Danio rerio twf1b (Twinfilin-1)

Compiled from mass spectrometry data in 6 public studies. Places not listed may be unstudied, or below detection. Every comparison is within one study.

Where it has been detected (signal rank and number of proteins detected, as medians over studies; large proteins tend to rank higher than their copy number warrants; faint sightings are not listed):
eye	no. 930 of 2700 (1 study)
PAC2 cells	no. 1800 of 6400 (1 study)
liver	no. 1700 of 5200 (1 study)
ventricle	no. 1800 of 5000 (1 study)
atrium	no. 2000 of 5300 (1 study)
embryo	no. 1800 of 3800 (1 study)
larval trunk	no. 3200 of 5700 (1 study)

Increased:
day 18 (early stationary phase) vs day 7 (mid-exponential phase), in zebrafish PAC2 embryonic cell line cultured cells: 1.6× (n=3)